**Os02g0169300 Phosphoglycerate kinase in Oryza sativa [Q6H6C7]**

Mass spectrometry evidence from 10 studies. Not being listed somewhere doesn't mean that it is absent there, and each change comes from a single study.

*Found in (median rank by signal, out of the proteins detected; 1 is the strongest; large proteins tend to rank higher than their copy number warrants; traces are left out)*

- seed | rank 19 of 6000 (1 study)
- cultured cells | rank 21 of 1900 (1 study)
- seedling | rank 70 of 4200 (1 study)
- leaf | rank 120 of 7500 (5 studies, 19 to 1400)
- shoot (Oryza sativa with Rhizoctonia solani) | rank 150 of 4300 (1 study)
- shoot | rank 170 of 4300 (1 study)
- leaf (Oryza sativa with Schizotetranychus oryzae) | rank 95 of 510 (1 study)

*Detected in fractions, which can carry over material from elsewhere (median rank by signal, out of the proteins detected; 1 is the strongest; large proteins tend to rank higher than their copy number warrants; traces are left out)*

- mature grain, starch granules | rank 40 of 1200 (1 study)
- leaf, plasma membrane | rank 120 of 2000 (1 study)
- shoot, extracellular vesicles | rank 210 of 3900 (1 study)
- etiolated seedling, plasma membrane | rank 140 of 1500 (1 study)
- shoot, extracellular vesicles (Oryza sativa with Rhizoctonia solani) | rank 230 of 3300 (1 study)
- leaf sheath, plasma membrane | rank 180 of 1900 (1 study)

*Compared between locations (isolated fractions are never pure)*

- seed vs leaf — Oryza sativa — 2.6× higher (n=3)